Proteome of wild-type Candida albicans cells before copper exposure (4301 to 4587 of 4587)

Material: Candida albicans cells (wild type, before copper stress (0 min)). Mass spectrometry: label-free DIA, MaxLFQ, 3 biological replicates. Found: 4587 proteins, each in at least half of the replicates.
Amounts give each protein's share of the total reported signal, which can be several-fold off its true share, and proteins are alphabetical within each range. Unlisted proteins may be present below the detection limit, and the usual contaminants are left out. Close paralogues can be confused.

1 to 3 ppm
ADAEC (Adaecp) [A0A1D8PGW0]
AGT1 (Afp99p) [Q5ANN8]
ALS2 (Agglutinin-like protein 2) [P0CU38]
ALS3 (Agglutinin-like protein 3) [Q59L12]
AMO1 (Amine oxidase) [Q5A0M7]
APS3 (Clathrin-associated protein AP-3 complex component APS3) [Q59QC5]
ARG11 (Mitochondrial thiamine pyrophosphate carrier 1) [Q5ANH7]
ASH1 (Transcriptional regulatory protein ASH1) [Q5A5Q6]
ATG26 (Sterol 3-beta-glucosyltransferase) [Q5A950]
ATG4 (Cysteine protease ATG4) [Q59UG3]
ATG5 (Autophagy protein 5) [Q59VY1]
ATS1 (Ats1p) [A0A1D8PTP4]
BUB1 (Protein kinase) [A0A1D8PLR1]
CAALFM_C100200CA (RRM domain-containing protein) [Q5AB89]
CAALFM_C100760WA (Uncharacterized protein) [Q5ABE0]
CAALFM_C101710WA (Uncharacterized protein) [A0A1D8PCJ6]
CAALFM_C103140WA (Biogenesis of lysosome-related organelles complex 1 subunit CNL1) [Q5AI45]
CAALFM_C104120CA (U2 snRNP complex subunit) [Q59VP9]
CAALFM_C104160CA (ADP-ribose 1''-phosphate phosphatase) [A0A1D8PD75]
CAALFM_C105370CA (Protein kinase) [A0A1D8PDJ5]
CAALFM_C105380CA (DNA-binding protein) [A0A1D8PDJ8]
CAALFM_C105540CA (Uncharacterized protein) [A0A1D8PDK1]
CAALFM_C105740CA (Uncharacterized protein) [A0A1D8PDN0]
CAALFM_C105980WA (Phosphatidylinositol 4-kinase) [Q5AA37]
CAALFM_C106410WA (Uncharacterized protein) [A0A1D8PDT1]
CAALFM_C106980CA (Major facilitator superfamily (MFS) profile domain-containing protein) [A0A1D8PDZ8]
CAALFM_C107160CA (Uncharacterized protein) [A0A1D8PE03]
CAALFM_C107560WA (Uncharacterized protein) [A0A1D8PE38]
CAALFM_C107810CA (CENP-T/Histone H4 histone fold domain-containing protein) [Q5A7B0]
CAALFM_C107980CA (Swi5-domain-containing protein) [A0A1D8PE61]
CAALFM_C108440CA (Uncharacterized protein) [A0A1D8PEB5]
CAALFM_C108820CA (Peptidyl-tRNA hydrolase) [Q5APM6]
CAALFM_C109340CA (Uncharacterized protein) [A0A1D8PEK0]
CAALFM_C110200CA (Protein HOL1) [Q5AP74]
CAALFM_C110320WA (N-acetylglucosaminylphosphatidylinositol deacetylase) [A0A1D8PEU2]
CAALFM_C111010CA (Peroxin/Ferlin domain-containing protein) [A0A1D8PF18]
CAALFM_C111140WA (Mannosylinositol phosphorylceramide synthase regulatory subunit) [A0A1D8PF61]
CAALFM_C111370CA (DNA damage checkpoint protein LCD1) [A0A1D8PF46]
CAALFM_C112430WA (Stress-activated map kinase-interacting protein 1) [A0A1D8PFD7]
CAALFM_C113810WA (Uncharacterized protein) [Q5AKV9]
CAALFM_C114050CA (ATP-dependent 3'-5' DNA helicase) [A0A1D8PFW0]
CAALFM_C200420WA (V-SNARE coiled-coil homology domain-containing protein) [A0A1D8PG36]
CAALFM_C200510WA (Uncharacterized protein) [A0A1D8PG52]
CAALFM_C201450CA (cyanamide hydratase) [Q5ALX7]
CAALFM_C201870CA (Xylanolytic transcriptional activator regulatory domain-containing protein) [A0A1D8PGH3]
CAALFM_C201910WA (Peptidyl-tRNA hydrolase) [A0A1D8PGI6]
CAALFM_C201930CA (Uncharacterized protein) [A0A1D8PGG2]
CAALFM_C202040WA (Uncharacterized protein) [A0A1D8PGI3]
CAALFM_C202110CA (Uncharacterized protein) [Q5ALP8]
CAALFM_C202520WA (Uncharacterized protein) [A0A1D8PGM1]
CAALFM_C202580WA (Major facilitator superfamily (MFS) profile domain-containing protein) [Q5ALJ4]
CAALFM_C202700CA (Aminodeoxychorismate lyase) [Q5A0H4]
CAALFM_C202840CA (UPF0507 protein C2_02840C_A) [Q5A0J0]
CAALFM_C202920WA (Uncharacterized protein) [A0A1D8PGQ5]
CAALFM_C203290WA (Solute carrier family 66 member 3) [A0A1D8PGX4]
CAALFM_C203760CA (Protein kinase) [A0A1D8PH10]
CAALFM_C204300CA (Uncharacterized protein) [A0A1D8PH47]
CAALFM_C205960CA (Uncharacterized protein) [A0A1D8PHK2]
CAALFM_C206530WA (DNA replication factor Cdt1 C-terminal domain-containing protein) [Q59Q35]
CAALFM_C206630CA (Antitoxin) [A0A1D8PHQ3]
CAALFM_C207510WA (G-patch domain-containing protein) [A0A1D8PHW7]
CAALFM_C208770CA (Uncharacterized protein) [Q59Y55]
CAALFM_C208960CA (Arrestin C-terminal-like domain-containing protein) [A0A1D8PIA4]
CAALFM_C209690CA (Uncharacterized protein) [A0A1D8PIK1]
CAALFM_C300300WA (Uncharacterized protein) [Q5A7M7]
CAALFM_C300380CA (DNA-binding SCF ubiquitin ligase subunit) [Q5A7N7]
CAALFM_C300510WA (Uncharacterized protein) [Q5A7Q4]
CAALFM_C301070CA (Tubulin-folding cofactor D ARM repeats domain-containing protein) [A0A1D8PJ63]
CAALFM_C301590WA (Uncharacterized protein) [A0A1D8PJ82]
CAALFM_C301780CA (Uncharacterized protein) [A0A1D8PJ94]
CAALFM_C302580CA (Biogenesis of lysosome-related organelles complex 1 subunit KXD1) [A0A1D8PJG8]
CAALFM_C303160CA (Uncharacterized protein) [Q5AEF3]
CAALFM_C303230CA (Low-affinity methionine permease) [A0A1D8PJQ5]
CAALFM_C304260WA (Metal homeostatis protein BSD2) [A0A1D8PJV5]
CAALFM_C304650WA (Altered inheritance of mitochondria protein 6) [Q5ANH8]
CAALFM_C304720CA (Calcium permeable stress-gated cation channel 1) [Q5ANH1]
CAALFM_C304740CA (DNA topoisomerase) [Q5ANG9]
CAALFM_C307590WA (Uncharacterized protein) [Q5ADW0]
CAALFM_C307650CA (Uncharacterized protein) [A0A1D8PKU9]
CAALFM_C400260WA (Histone demethylase) [A0A1D8PL24]
CAALFM_C402080WA (Mitochondrial thiamine pyrophosphate carrier 1) [Q5AMR3]
CAALFM_C402200CA (SnoaL-like domain-containing protein) [A0A1D8PLG7]
CAALFM_C403860CA (Uncharacterized protein) [Q59LD5]
CAALFM_C404650WA (C2H2-type domain-containing protein) [A0A1D8PM54]
CAALFM_C406090CA (RRN6 beta-propeller domain-containing protein) [A0A1D8PMH3]
CAALFM_C406420WA (SBE2/SBE22 middle domain-containing protein) [Q5A1C7]
CAALFM_C407160WA (Uncharacterized protein) [A0A1D8PMT4]
CAALFM_C501040WA (GSKIP domain-containing protein) [A0A1D8PN25]
CAALFM_C501880CA (Protein transport protein SFT2) [A0A1D8PNB2]
CAALFM_C502060WA (Uncharacterized protein) [A0A1D8PNC3]
CAALFM_C502220CA (Polyphosphatase) [Q5AGF0]
CAALFM_C502350CA (Smr domain-containing protein) [A0A1D8PNE2]
CAALFM_C502520WA (Uncharacterized protein) [Q5AGB5]
CAALFM_C502560CA (Protein kinase domain-containing protein) [Q5AGB0]
CAALFM_C502680WA (Uncharacterized protein) [A0A1D8PNJ8]
CAALFM_C502780WA (GATA-type domain-containing protein) [A0A1D8PNK6]
CAALFM_C503120WA (GPI-anchor transamidase subunit) [A0A1D8PNM1]
CAALFM_C503940CA (Major facilitator superfamily (MFS) profile domain-containing protein) [A0A1D8PNU2]
CAALFM_C505010WA (Uncharacterized protein) [Q5AK28]
CAALFM_C600640CA (General transcription and DNA repair factor IIH subunit TFB4) [A0A1D8PPE3]
CAALFM_C600800CA (Uncharacterized protein) [A0A1D8PPG3]
CAALFM_C600890WA (VASt domain-containing protein) [A0A1D8PPH7]
CAALFM_C601080CA (Uncharacterized protein) [A0A1D8PPJ5]
CAALFM_C601090CA (BRCT domain-containing protein) [A0A1D8PPJ8]
CAALFM_C601120CA (Protein-S-isoprenylcysteine O-methyltransferase) [A0A1D8PPI7]
CAALFM_C601200WA (Uncharacterized protein) [A0A1D8PPJ4]
CAALFM_C602020CA (Peroxin 20) [A0A1D8PPS0]
CAALFM_C603000CA (Uncharacterized protein) [A0A1D8PQ24]
CAALFM_C603040CA (Phosphatidylinositol-3,5-bisphosphate 5-phosphatase) [A0A1D8PQ27]
CAALFM_C603420WA (Uncharacterized protein) [A0A1D8PQ65]
CAALFM_C603540WA (Major facilitator superfamily (MFS) profile domain-containing protein) [A0A1D8PQ72]
CAALFM_C700040CA (Uncharacterized protein) [A0A1D8PQH3]
CAALFM_C700130WA (tRNA-specific adenosine deaminase) [A0A1D8PQJ6]
CAALFM_C700310CA (HPP transmembrane region domain-containing protein) [A0A1D8PQJ0]
CAALFM_C700680WA (Maf-like protein) [A0A1D8PQN9]
CAALFM_C700880CA (PSP1 C-terminal domain-containing protein) [A0A1D8PQQ2]
CAALFM_C701050WA (NAD-dependent epimerase/dehydratase domain-containing protein) [A0A1D8PQR8]
CAALFM_C702090CA (UDENN FLCN/SMCR8-type domain-containing protein) [A0A1D8PR13]
CAALFM_C703970CA (Vacuolar protein sorting-associated protein 55) [A0A1D8PRG6]
CAALFM_CR00600CA (SPIN90/Ldb17 leucine-rich domain-containing protein) [A0A1D8PRQ5]
CAALFM_CR03930CA (Brl1/Brr6 domain-containing protein) [A0A1D8PSL8]
CAALFM_CR04370WA (Uncharacterized protein) [Q5A6M7]
CAALFM_CR05540CA (RING-type domain-containing protein) [A0A1D8PT11]
CAALFM_CR06010WA (Uncharacterized protein) [A0A1D8PT44]
CAALFM_CR07460CA (Galactose oxidase) [A0A1D8PTI1]
CAALFM_CR07850WA (Uncharacterized protein) [Q59MV2]
CAALFM_CR07870WA (Altered inheritance of mitochondria protein 32) [Q59X65]
CCE1 (Cruciform cutting endonuclease 1, mitochondrial) [Q5A864]
CCZ1 (CCZ1/INTU/HSP4 first Longin domain-containing protein) [A0A1D8PQ69]
CDC15 (Serine/threonine protein kinase) [A0A1D8PHB0]
CDG1 (Cysteine dioxygenase CDG1) [Q5A3Z5]
CLB2 (G2/mitotic-specific cyclin CLB2) [Q5ALY0]
CPP1 (Dual specificity protein tyrosine phosphatase CCP1) [Q5APU2]
CSA1 (Cell wall protein 1) [G1UB63]
CTA6 (Cta6p) [A0A1D8PMS5]
CUP9 (Cup9p) [Q5AH24]
CWC21 (Pre-mRNA-splicing factor CWC21) [Q5AP89]
CWC24 (Pre-mRNA-splicing factor CWC24) [Q5ACW2]
DBR1 (RNA lariat debranching enzyme) [A0A1D8PPT8]
DUR1:2 (Urea amidolyase) [A0A1D8PDC6]
EVP1 (Uncharacterized protein) [A0A1D8PKU6]
FAA2-1 (Faa2-1p) [A0A1D8PHL1]
FAA2-3 (Faa2-3p) [A0A1D8PRJ9]
GAL4 (Galactose-responsive transcription factor) [Q5A5R1]
GPR1 (Gpr1p) [A0A1D8PN42]
HAC1 (Transcription factor) [A0A1D8PDR2]
HOL4 (Hol4p) [A0A1D8PCL5]
HRD1 (RING-type E3 ubiquitin transferase) [A0A1D8PT95]
HUT1 (UDP-galactose transporter homolog 1) [Q5ADN8]
KCH1 (Kch1p) [Q5AGX5]
KRP1 (Kinetochore protein mis13) [A0A1D8PCF1]
MDM12 (Mitochondrial distribution and morphology protein 12) [Q59S52]
MDM34 (Mitochondrial distribution and morphology protein 34) [Q59MC8]
MEC1 (Serine/threonine-protein kinase MEC1) [Q59LR2]
MED19 (Mediator of RNA polymerase II transcription subunit 19) [A0A1D8PPP5]
MEP1 (Ammonium transporter) [A0A1D8PJF2]
MNN47 [A0A1D8PEJ0]
MNT3 (Probable mannosyltransferase MNT3) [P87207]
NBP2 (Nbp2p) [Q5AGV0]
NPR2 (Nitrogen permease regulating protein) [A0A1D8PJR5]
OPT1 (Oligopeptide transporter) [A0A1D8PS46]
PCL7 (Pcl7p) [A0A1D8PDW6]
PEP7 (Pep7p) [Q59UQ8]
PGA14 (Hydrophilin PGA14) [Q5A4X8]
POX1 (Acyl-coenzyme A oxidase) [A0A1D8PQ67]
PPH3 (Serine/threonine-protein phosphatase) [A0A1D8PSJ8]
PPR13 (Uncharacterized protein) [A0A1D8PEG5]
RCN1 (Rcn1p) [A0A1D8PPK4]
REP1 (Rep1p) [A0A1D8PRN4]
RFX2 (RFX-like DNA-binding protein RFX2) [Q5AMQ6]
RHO2 (Rho family GTPase) [A0A1D8PHZ5]
RLM1 (Rlm1p) [A0A1D8PL95]
SAS3 (Histone acetyltransferase) [A0A1D8PS09]
SEF2 (Sef2p) [A0A1D8PN80]
SLD2 (DNA replication regulator SLD2) [Q59UH5]
SOD5 (Cell surface Cu-only superoxide dismutase 5) [Q5AD07]
STE13 (Ste13p) [Q59M48]
STP4 (Transcriptional regulator STP4) [Q5AH87]
STS1 (Tethering factor for nuclear proteasome STS1) [Q5APB6]
TEC1 (Transcription activator TEC1) [Q5ANJ4]
TGL99 (Tgl99p) [A0A1D8PFN1]
VAM3 (SNAP receptor) [A0A1D8PK25]
VID24 [C3_06560W_A]
VPS15 (non-specific serine/threonine protein kinase) [A0A1D8PPK3]
YOX1 (Yox1p) [A0A1D8PQR5]
YPT7 (Ypt7p) [Q5AI78]
ZCF13 [A0A1D8PNM8]
ZCF23 (Glucose starvation modulator protein 1) [Q59WB9]
ZCF7 [A0A1D8PJ96]
ZCF9 [A0A1D8PG41]
ZRT2 (Low-affinity Zn(2+) transporter) [A0A1D8PGN5]

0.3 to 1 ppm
APG7 (Ubiquitin-like modifier-activating enzyme ATG7) [Q59PZ3]
ATG12 (Ubiquitin-like protein ATG12) [Q5AKU4]
ATG15 (Putative lipase ATG15) [Q5A4N0]
ATG21 (Autophagy-related protein 21) [Q5AI22]
BMT3 (Beta-mannosyltransferase 3) [Q5A846]
BUL1 (Bul1p) [Q5A768]
CAALFM_C101080WA (Uncharacterized protein) [Q5A938]
CAALFM_C101840CA (Rho GDP-dissociation inhibitor) [Q59T92]
CAALFM_C102740CA (NAD-dependent protein deacylase) [Q5AI90]
CAALFM_C102830WA (Uncharacterized protein) [A0A1D8PCU1]
CAALFM_C104340CA (PQ-loop repeat-containing protein 1) [A0A1D8PDB8]
CAALFM_C104510WA (Uncharacterized protein) [Q59RB7]
CAALFM_C107990CA (Uncharacterized protein) [A0A1D8PE74]
CAALFM_C109540WA (Uncharacterized protein) [A0A1D8PEN5]
CAALFM_C109780CA (Ferric-chelate reductase) [Q5APC2]
CAALFM_C110410WA (BED-type domain-containing protein) [A0A1D8PEY7]
CAALFM_C110710CA (Major facilitator superfamily (MFS) profile domain-containing protein) [Q59WF2]
CAALFM_C111850WA (Uncharacterized protein) [A0A1D8PFC2]
CAALFM_C112400CA (Uncharacterized protein) [A0A1D8PFF0]
CAALFM_C112690CA (Uncharacterized protein) [Q59PD9]
CAALFM_C112800WA (Micro-fibrillar-associated protein 1 C-terminal domain-containing protein) [A0A1D8PFJ7]
CAALFM_C203490CA (Uncharacterized protein) [Q5AHC4]
CAALFM_C204990WA (Mitochondrial morphogenesis protein SLD7) [Q59ZI8]
CAALFM_C205130WA (Enoyl reductase (ER) domain-containing protein) [Q59ZH5]
CAALFM_C205490WA (Uncharacterized protein) [Q59ZE1]
CAALFM_C205810WA (Uncharacterized protein) [Q59MG4]
CAALFM_C209630CA (Dynactin subunit 5) [Q59YD5]
CAALFM_C300790WA (Serine/threonine protein kinase) [A0A1D8PJ04]
CAALFM_C301130CA (ZZ-type domain-containing protein) [A0A1D8PJ35]
CAALFM_C301340WA (Mitochondrial thiamine pyrophosphate carrier 1) [Q5AJ75]
CAALFM_C302850CA (Alcohol O-acetyltransferase) [A0A1D8PJI2]
CAALFM_C303150WA (STB6-like N-terminal domain-containing protein) [A0A1D8PJL2]
CAALFM_C303440CA (Major facilitator superfamily (MFS) profile domain-containing protein) [A0A1D8PJQ4]
CAALFM_C305290CA (K Homology domain-containing protein) [Q5AN95]
CAALFM_C306530WA (Uracil-DNA glycosylase-like domain-containing protein) [A0A1D8PKI0]
CAALFM_C307370WA (Uncharacterized protein) [Q5ADT7]
CAALFM_C403530WA (Uncharacterized protein) [A0A1D8PLU7]
CAALFM_C405000WA (Uncharacterized protein) [A0A1D8PM74]
CAALFM_C405080CA (Zn(2+) transporter) [A0A1D8PM90]
CAALFM_C405440CA (Vacuolar protein sorting-associated protein 62) [A0A1D8PMC1]
CAALFM_C406040WA (Uncharacterized protein) [A0A1D8PMG1]
CAALFM_C500380WA (HTH CENPB-type domain-containing protein) [Q5A4Z4]
CAALFM_C503810CA (Uncharacterized protein) [A0A1D8PNS4]
CAALFM_C600710WA (Uncharacterized protein) [A0A1D8PPE9]
CAALFM_C601620WA (RING-type domain-containing protein) [A0A1D8PPP6]
CAALFM_C602160WA (non-specific serine/threonine protein kinase) [A0A1D8PPU9]
CAALFM_C603780CA (SCF ubiquitin ligase complex subunit) [A0A1D8PQ90]
CAALFM_C703730CA (Uncharacterized protein) [A0A1D8PRF1]
CAALFM_C704170WA (Tubulin binding cofactor C-like domain-containing protein) [A0A1D8PRJ7]
CAALFM_CR01720WA (Uncharacterized protein) [A0A1D8PS24]
CAALFM_CR02460WA (Cyclic nucleotide-binding domain-containing protein) [Q59V20]
CAALFM_CR02960WA (Uncharacterized protein) [Q5A1Y9]
CAALFM_CR04710WA (Peptidylprolyl isomerase) [A0A1D8PSU5]
CAALFM_CR07830CA (Uncharacterized protein) [Q59MV4]
CAALFM_CR09620CA (PRELI/MSF1 domain-containing protein) [A0A1D8PU11]
CAALFM_CR10120CA (Required for respiratory growth protein 7, mitochondrial) [A0A1D8PU42]
CZF1 (Zinc cluster transcription factor CZF1) [Q5A0W9]
DDC1 (DNA repair protein rad9) [A0A1D8PJM0]
FGR3 (Fgr3p) [Q5A645]
FGR41 (Filamentous growth regulator 41) [Q5AP52]
FTH1 (Fth1p) [A0A1D8PEK3]
HMS1 (Hms1p) [A0A1D8PMZ4]
HPA2 (D-amino-acid N-acetyltransferase) [A0A1D8PP99]
HST3 (NAD-dependent histone deacetylase HST3) [Q5A1W9]
HSV2 (SVP1-like protein 2) [Q59P11]
HSX11 (Ceramide glucosyltransferase) [Q5AMQ4]
IRS4 (Increased rDNA silencing protein 4) [Q59SR6]
ITR1 (Myo-inositol transporter 1) [A0A1D8PH98]
JHD1 (JmjC domain-containing histone demethylation protein 1) [Q5A847]
MMS22 (Mms22p) [A0A1D8PRP3]
MNL1 (Transcriptional regulator MNL1) [Q59RR3]
MON1 (Vacuolar fusion protein MON1) [Q5A723]
OPY2 (Opy2p) [Q5A753]
PRN2 (Prn2p) [Q5AA21]
RAD59 (DNA repair and recombination protein RAD52) [A0A1D8PM97]
RDH54 (DNA repair and recombination protein RDH54) [Q5A5N2]
RTC1 (Restriction of telomere capping protein 1) [Q5ACL4]
SCM3 (Uncharacterized protein) [Q5AJC3]
SGE1 (Sge1p) [A0A1D8PN41]
SGO1 (Sgo1p) [A0A1D8PHC3]
SOL1 (Sol1p) [Q59ST9]
SPT14 (Phosphatidylinositol N-acetylglucosaminyltransferase GPI3 subunit) [Q5A6R7]
STB3 (Stb3p) [Q59SE2]
STP3 (Transcriptional regulator STP3) [Q5ANI6]
TRK1 (Potassium transporter TRK1) [A0A1D8PTL7]
ULP2 (SUMO protease) [A0A1D8PSK4]
VPH2 (Vph2p) [A0A1D8PFF4]
VPS36 (Vacuolar protein-sorting-associated protein 36) [A0A1D8PH22]
WSC4 (Wsc4p) [A0A1D8PFX5]

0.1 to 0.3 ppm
CAALFM_C109000WA (Protein YTP1-like C-terminal domain-containing protein) [A0A1D8PEG0]
CIRT4B (Cirt4bp) [A0A1D8PSB5]
PDE1 (3'\5'-cyclic-nucleotide phosphodiesterase PDE1) [Q5AGE4]
SFI1 (Sfi1p) [A0A1D8PR88]
TEN1 (Ten1p) [Q5A873]
VHT1 (Major facilitator superfamily (MFS) profile domain-containing protein) [A0A1D8PSE5]
ZCF14 [A0A1D8PNN1]